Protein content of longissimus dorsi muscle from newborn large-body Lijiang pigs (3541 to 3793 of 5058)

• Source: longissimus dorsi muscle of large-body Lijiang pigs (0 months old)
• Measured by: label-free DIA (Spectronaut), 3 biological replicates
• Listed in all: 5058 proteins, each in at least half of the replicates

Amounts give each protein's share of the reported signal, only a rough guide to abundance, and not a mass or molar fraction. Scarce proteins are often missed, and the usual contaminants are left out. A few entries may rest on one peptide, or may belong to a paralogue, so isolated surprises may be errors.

3541. NLR family member X1 (NLRX1): 14 ppm
3542. trio Rho guanine nucleotide exchange factor (TRIO): 14 ppm
3543. Fas associated factor family member 2 (FAF2): 14 ppm
3544. 4-hydroxyphenylpyruvate dioxygenase like (HPDL): 14 ppm
3545. prolyl 3-hydroxylase 3 (P3H3): 14 ppm
3546. ubiquitin specific peptidase 11 (USP11): 14 ppm
3547. heme oxygenase 1 (HMOX1): 14 ppm
3548. filamin binding LIM protein 1 (FBLIM1): 14 ppm
3549. outer mitochondrial membrane lipid metabolism regulator OPA3 (OPA3): 14 ppm
3550. myocyte enhancer factor 2C (MEF2C): 14 ppm
3551. nuclear factor of activated T cells 1 (NFATC1): 14 ppm
3552. RNA polymerase II subunit C (POLR2C): 14 ppm
3553. mitochondrial ribosomal protein L54 (MRPL54): 14 ppm
3554. aldo-keto reductase family 1 member C8 (AKR1C8): 14 ppm
3555. enolase superfamily member 1 (ENOSF1): 14 ppm
3556. 2'-5'-oligoadenylate synthetase 1 (OAS1): 14 ppm
3557. mutS homolog 4 (MSH4): 14 ppm
3558. DNA topoisomerase I (ENSSSCP00000023570.2): 14 ppm
3559. ubiquitin conjugating enzyme E2 B (UBE2B): 14 ppm
3560. RAS p21 protein activator 1 (RASA1): 14 ppm
3561. family with sequence similarity 126 member A (HYCC1): 14 ppm
3562. LIM domain binding 3 (ENSSSCP00000011047.5): 14 ppm
3563. phosphodiesterase 6D (PDE6D): 14 ppm
3564. phosphatidylinositol-4,5-bisphosphate 4-phosphatase 1 (PIP4P1): 14 ppm
3565. zinc finger TRAF-type containing 1 (ZFTRAF1): 14 ppm
3566. ENSSSCP00000024566.4: 14 ppm
3567. ganglioside GM2 activator (GM2A): 14 ppm
3568. ENSSSCP00000041327.2: 14 ppm
3569. synapse associated protein 1 (SYAP1): 14 ppm
3570. RAB23, member RAS onco family (RAB23): 14 ppm
3571. tubulin gamma complex associated protein 2 (TUBGCP2): 14 ppm
3572. RAB35, member RAS onco family (RAB35): 14 ppm
3573. FERM domain containing 3 (FRMD3): 14 ppm
3574. selenocysteine lyase (SCLY): 14 ppm
3575. DnaJ heat shock protein family (Hsp40) member C17 (DNAJC17): 14 ppm
3576. YTH N6-methyladenosine RNA binding protein 2 (YTHDF2): 14 ppm
3577. spondin 1 (SPON1): 14 ppm
3578. unconventional SNARE in the ER 1 (USE1): 14 ppm
3579. cystathionine gamma-lyase (CTH): 14 ppm
3580. centrosomal protein 43 (CEP43): 14 ppm
3581. iron-sulfur cluster assembly enzyme (ISCU): 14 ppm
3582. nucleoporin 205 (NUP205): 14 ppm
3583. charged multivesicular body protein 6 (CHMP6): 14 ppm
3584. protein phosphatase 1 regulatory subunit 27 (PPP1R27): 14 ppm
3585. Beta-glucuronidase (GUSB): 14 ppm
3586. zinc finger and BTB domain containing 16 (ZBTB16): 14 ppm
3587. APOF: 14 ppm
3588. hippocalcin like 1 (HPCAL1): 14 ppm
3589. dishevelled segment polarity protein 2 (DVL2): 14 ppm
3590. MRE11 homolog, double strand break repair nuclease (MRE11): 14 ppm
3591. NOP2 nucleolar protein (NOP2): 14 ppm
3592. ubiquitin like modifier activating enzyme 6 (UBA6): 14 ppm
3593. valosin containing protein lysine methyltransferase (VCPKMT): 14 ppm
3594. peroxidasin (PXDN): 14 ppm
3595. multivesicular body subunit 12B (MVB12B): 14 ppm
3596. death associated protein kinase 2 (DAPK2): 14 ppm
3597. retinol binding protein 5 (RBP5): 14 ppm
3598. regulation of nuclear pre-mRNA domain containing 2 (RPRD2): 14 ppm
3599. phosphodiesterase 12 (PDE12): 14 ppm
3600. protein phosphatase 1 regulatory subunit 3D (PPP1R3D): 14 ppm
3601. secretory carrier membrane protein 3 (SCAMP3): 14 ppm
3602. DnaJ heat shock protein family (Hsp40) member C3 (DNAJC3): 14 ppm
3603. Secretory carrier-associated membrane protein 1 (SCAMP1): 14 ppm
3604. threonine aldolase 1 (ENSSSCP00000032074.1): 14 ppm
3605. phosphatidylinositol glycan anchor biosynthesis class S (PIGS): 14 ppm
3606. structural maintenance of chromosomes flexible hinge domain containing 1 (SMCHD1): 14 ppm
3607. succinate dehydrogenase complex assembly factor 2 (SDHAF2): 14 ppm
3608. actin related protein 5 (ACTR5): 14 ppm
3609. crooked neck pre-mRNA splicing factor 1 (CRNKL1): 14 ppm
3610. protein kinase C theta (PRKCQ): 14 ppm
3611. nitric oxide synthase interacting protein (NOSIP): 14 ppm
3612. cadherin 11 (CDH11): 14 ppm
3613. Rho guanine nucleotide exchange factor 1 (ARHGEF1): 14 ppm
3614. malic enzyme 3 (ME3): 14 ppm
3615. cytosolic iron-sulfur assembly component 2B (CIAO2B): 14 ppm
3616. acyl-CoA thioesterase 11 (ACOT11): 14 ppm
3617. prolylcarboxypeptidase (PRCP): 14 ppm
3618. popeye domain containing 2 (POPDC2): 14 ppm
3619. syntaxin 16 (STX16): 14 ppm
3620. negative elongation factor complex member B (NELFB): 14 ppm
3621. nucleoporin 58 (NUP58): 14 ppm
3622. Bruton tyrosine kinase (BTK): 14 ppm
3623. valyl-tRNA synthetase 2, mitochondrial (VARS2): 14 ppm
3624. THO complex 3 (THOC3): 14 ppm
3625. carbamoyl-phosphate synthetase 2, aspartate transcarbamylase, and dihydroorotase (CAD): 14 ppm
3626. SURP and G-patch domain containing 2 (SUGP2): 14 ppm
3627. protein kinase N1 (PKN1): 14 ppm
3628. UEV and lactate/malate dehyrogenase domains (UEVLD): 14 ppm
3629. fibroblast activation protein alpha (FAP): 14 ppm
3630. kinesin family member 2A (KIF2A): 14 ppm
3631. exocyst complex component 4 (ENSSSCP00000066058.1): 14 ppm
3632. RAB22A, member RAS onco family (RAB22A): 14 ppm
3633. dual specificity tyrosine phosphorylation regulated kinase 1B (DYRK1B): 14 ppm
3634. SWI/SNF related, matrix associated, actin dependent regulator of chromatin, subfamily a, member 4 (SMARCA4): 14 ppm
3635. elongator acetyltransferase complex subunit 2 (ELP2): 14 ppm
3636. histone deacetylase 3 (HDAC3): 14 ppm
3637. ATPase H+ transporting V1 subunit D (ATP6V1D): 14 ppm
3638. Rap guanine nucleotide exchange factor 1 (RAPGEF1): 14 ppm
3639. inositol monophosphatase 2 (IMPA2): 14 ppm
3640. MIA SH3 domain ER export factor 3 (MIA3): 14 ppm
3641. splicing factor 3b subunit 4 (SF3B4): 14 ppm
3642. stromal antigen 1 (STAG1): 14 ppm
3643. multiple coagulation factor deficiency 2, ER cargo receptor complex subunit (MCFD2): 14 ppm
3644. laminin subunit alpha 3 (LAMA3): 14 ppm
3645. RNA polymerase II associated protein 3 (RPAP3): 14 ppm
3646. ENSSSCP00000034747.2: 14 ppm
3647. tRNA splicing endonuclease subunit 54 (TSEN54): 14 ppm
3648. Rh family C glycoprotein (RHCG): 14 ppm
3649. chromosome X C4orf3 homolog (C4orf3): 14 ppm
3650. phospholipase A2 group XV (PLA2G15): 14 ppm
3651. flavin containing dimethylaniline monoxygenase 1 (FMO1): 14 ppm
3652. WD repeat domain 5 (WDR5): 14 ppm
3653. phospholipase C gamma 1 (PLCG1): 14 ppm
3654. cysteine and glycine rich protein 2 (CSRP2): 14 ppm
3655. SNAP associated protein (SNAPIN): 14 ppm
3656. zinc finger DHHC-type palmitoyltransferase 4 (ZDHHC4): 14 ppm
3657. chromosome 9 C11orf54 homolog (C11orf54): 14 ppm
3658. tight junction associated protein 1 (TJAP1): 14 ppm
3659. blood vessel epicardial substance (BVES): 13 ppm
3660. phosphatidylinositol transfer protein cytoplasmic 1 (PITPNC1): 13 ppm
3661. zinc finger protein 185 with LIM domain (ZNF185): 13 ppm
3662. transducin beta like 3 (TBL3): 13 ppm
3663. pre-mRNA processing factor 39 (PRPF39): 13 ppm
3664. WNK lysine deficient protein kinase 1 (WNK1): 13 ppm
3665. TERF2 interacting protein (TERF2IP): 13 ppm
3666. myosin IE (MYO1E): 13 ppm
3667. alkB homolog 5, RNA demethylase (ALKBH5): 13 ppm
3668. retinol binding protein 1 (RBP1): 13 ppm
3669. growth arrest specific 2 (GAS2): 13 ppm
3670. cell adhesion molecule 4 (CADM4): 13 ppm
3671. solute carrier family 45 member 2 (SLC45A2): 13 ppm
3672. FKBP prolyl isomerase 8 (FKBP8): 13 ppm
3673. thyroid hormone receptor interactor 11 (TRIP11): 13 ppm
3674. GA binding protein transcription factor subunit alpha (GABPA): 13 ppm
3675. guanylate binding protein 1 (GBP1): 13 ppm
3676. TRPM8 channel associated factor 1 (TCAF1): 13 ppm
3677. protein tyrosine phosphatase non-receptor type 12 (PTPN12): 13 ppm
3678. Selenoprotein F (SELENOF): 13 ppm
3679. palmitoyl-protein thioesterase 1 (PPT1): 13 ppm
3680. ENSSSCP00000008760.5: 13 ppm
3681. NADH-ubiquinone oxidoreductase chain 6 (MT-ND6): 13 ppm
3682. F-box and leucine rich repeat protein 20 (FBXL20): 13 ppm
3683. mitochondrial ribosome associated GTPase 1 (MTG1): 13 ppm
3684. purine nucleoside phosphorylase (PNP): 13 ppm
3685. ATP synthase mitochondrial F1 complex assembly factor 2 (ATPAF2): 13 ppm
3686. myosin ID (MYO1D): 13 ppm
3687. cellular retinoic acid binding protein 2 (CRABP2): 13 ppm
3688. ubiquitin conjugating enzyme E2 O (UBE2O): 13 ppm
3689. vesicle associated membrane protein 7 (VAMP7): 13 ppm
3690. AKT interacting protein (AKTIP): 13 ppm
3691. ERGIC and golgi 3 (ERGIC3): 13 ppm
3692. coiled-coil-helix-coiled-coil-helix domain containing 7 (ENSSSCP00000076565.1): 13 ppm
3693. exocyst complex component 3 (EXOC3): 13 ppm
3694. Mtr4 exosome RNA helicase (MTREX): 13 ppm
3695. polypeptide N-acetylgalactosaminyltransferase 2 (GALNT2): 13 ppm
3696. copine 2 (CPNE2): 13 ppm
3697. GTPase activating protein and VPS9 domains 1 (GAPVD1): 13 ppm
3698. coiled-coil domain containing 93 (CCDC93): 13 ppm
3699. ENSSSCP00000019173.3: 13 ppm
3700. GTPase, IMAP family member 4 (GIMAP4): 13 ppm
3701. Rho guanine nucleotide exchange factor 10 (ARHGEF10): 13 ppm
3702. DnaJ heat shock protein family (Hsp40) member C13 (DNAJC13): 13 ppm
3703. ENSSSCP00000032670.1: 13 ppm
3704. exocyst complex component 5 (EXOC5): 13 ppm
3705. Rho guanine nucleotide exchange factor 7 (ARHGEF7): 13 ppm
3706. transmembrane protein 120A (TMEM120A): 13 ppm
3707. calcium modulating ligand (CAMLG): 13 ppm
3708. methionyl aminopeptidase type 1D, mitochondrial (METAP1D): 13 ppm
3709. kelch like family member 22 (KLHL22): 13 ppm
3710. glycosyltransferase 8 domain containing 1 (GLT8D1): 13 ppm
3711. WASH complex subunit 5 (WASHC5): 13 ppm
3712. mitochondrial ribosomal protein L13 (MRPL13): 13 ppm
3713. nucleolar and coiled-body phosphoprotein 1 (NOLC1): 13 ppm
3714. NADH:ubiquinone oxidoreductase subunit A1 (NDUFA1): 13 ppm
3715. FERM, ARH/RhoGEF and pleckstrin domain protein 1 (FARP1): 13 ppm
3716. serum amyloid A like 1 (SAAL1): 13 ppm
3717. ENSSSCP00000028205.4: 13 ppm
3718. ribosomal RNA processing 12 homolog (RRP12): 13 ppm
3719. solute carrier family 29 member 1 (Augustine blood group) (SLC29A1): 13 ppm
3720. phosphatidylinositol-4-phosphate 5-kinase type 1 alpha (PIP5K1A): 13 ppm
3721. BRISC and BRCA1 A complex member 1 (BABAM1): 13 ppm
3722. EGF like, fibronectin type III and laminin G domains (EGFLAM): 13 ppm
3723. arginyl aminopeptidase (RNPEP): 13 ppm
3724. striatin (STRN): 13 ppm
3725. vesicle transport through interaction with t-SNAREs 1A (VTI1A): 13 ppm
3726. ubiquitin protein ligase E3C (UBE3C): 13 ppm
3727. BICD cargo adaptor 2 (BICD2): 13 ppm
3728. PC4 and SFRS1 interacting protein 1 (PSIP1): 13 ppm
3729. SAP30 binding protein (SAP30BP): 13 ppm
3730. pinin, desmosome associated protein (PNN): 13 ppm
3731. StAR related lipid transfer domain containing 10 (STARD10): 13 ppm
3732. URI1 prefoldin like chaperone (URI1): 13 ppm
3733. BLOC-1 related complex subunit 7 (BORCS7): 13 ppm
3734. WRN helicase interacting protein 1 (WRNIP1): 13 ppm
3735. cullin 4B (CUL4B): 13 ppm
3736. ABCG2;pep: 13 ppm
3737. RAB3 GTPase activating protein catalytic subunit 1 (RAB3GAP1): 13 ppm
3738. IKBKB interacting protein (IKBIP): 13 ppm
3739. SRSF protein kinase 3 (ENSSSCP00000068725.2): 13 ppm
3740. ADP ribosylation factor guanine nucleotide exchange factor 2 (ARFGEF2): 13 ppm
3741. septin 6 (SEPTIN6): 13 ppm
3742. carbonyl reductase 3 (CBR3): 13 ppm
3743. CDC42 binding protein kinase alpha (CDC42BPA): 13 ppm
3744. histidine triad nucleotide binding protein 3 (HINT3): 13 ppm
3745. testis expressed 264, ER-phagy receptor (TEX264): 13 ppm
3746. ENSSSCP00000057814.3: 13 ppm
3747. glycerol-3-phosphate acyltransferase 4 (GPAT4): 13 ppm
3748. Golgi-resident adenosine 3',5'-bisphosphate 3'-phosphatase (BPNT2): 13 ppm
3749. OS9 endoplasmic reticulum lectin (OS9): 13 ppm
3750. arsenite methyltransferase (AS3MT): 13 ppm, seen in 2 of 3
3751. hydroxysteroid 11-beta dehydrogenase 1 (HSD11B1): 13 ppm
3752. alanyl-tRNA synthetase 2, mitochondrial (AARS2): 13 ppm
3753. receptor accessory protein 6 (ENSSSCP00000025805.3): 13 ppm
3754. DNA fragmentation factor subunit alpha (DFFA): 13 ppm
3755. tetratricopeptide repeat domain 38 (TTC38): 13 ppm
3756. DENN domain containing 10 (DENND10): 13 ppm
3757. T-box transcription factor 15 (ENSSSCP00000007171.4): 13 ppm
3758. glyoxylate reductase 1 homolog (GLYR1): 13 ppm
3759. solute carrier family 30 member 9 (SLC30A9): 13 ppm
3760. ribosomal protein S6 kinase A5 (RPS6KA5): 13 ppm
3761. C-X9-C motif containing 1 (CMC1): 13 ppm
3762. reversion inducing cysteine rich protein with kazal motifs (RECK): 13 ppm
3763. glycosylphosphatidylinositol anchor attachment 1 (GPAA1): 13 ppm
3764. CTP synthase 1 (CTPS1): 13 ppm
3765. translocator protein (TSPO): 13 ppm
3766. anoctamin 10 (ANO10): 13 ppm
3767. Growth/differentiation factor 8 (MSTN): 13 ppm
3768. phosphodiesterase 2A (PDE2A): 13 ppm
3769. glucosamine (N-acetyl)-6-sulfatase (GNS): 13 ppm
3770. protein phosphatase 1 regulatory inhibitor subunit 14C (PPP1R14C): 13 ppm, seen in 2 of 3
3771. ENSSSCP00000007545.2: 13 ppm, seen in 2 of 3
3772. dynamin 3 (DNM3): 13 ppm
3773. galactokinase 2 (GALK2): 13 ppm
3774. MOB kinase activator 2 (MOB2): 13 ppm
3775. adenosine deaminase like (ADAL): 13 ppm
3776. holocarboxylase synthetase (HLCS): 13 ppm
3777. karyopherin subunit alpha 6 (KPNA6): 13 ppm
3778. very low density lipoprotein receptor (VLDLR): 13 ppm
3779. ER membrane protein complex subunit 7 (EMC7): 13 ppm
3780. epidermal growth factor receptor (EGFR): 13 ppm
3781. protein phosphatase 4 regulatory subunit 3A (PPP4R3A): 12 ppm
3782. autophagy related 2B (ATG2B): 12 ppm
3783. solute carrier family 4 member 7 (SLC4A7): 12 ppm
3784. DnaJ heat shock protein family (Hsp40) member C30 (DNAJC30): 12 ppm
3785. nucleolar protein interacting with the FHA domain of MKI67 (NIFK): 12 ppm
3786. 4-hydroxy-2-oxoglutarate aldolase 1 (HOGA1): 12 ppm
3787. microtubule associated monooxygenase, calponin and LIM domain containing 3 (MICAL3): 12 ppm
3788. mitochondrial ribosomal protein L3 (MRPL3): 12 ppm
3789. transmembrane protein 186 (TMEM186): 12 ppm
3790. phosphatidylinositol 4-kinase alpha (PI4KA): 12 ppm
3791. kinesin family member 13B (KIF13B): 12 ppm
3792. epidermal growth factor receptor pathway substrate 8 (EPS8): 12 ppm
3793. HGH1 homolog (HGH1): 12 ppm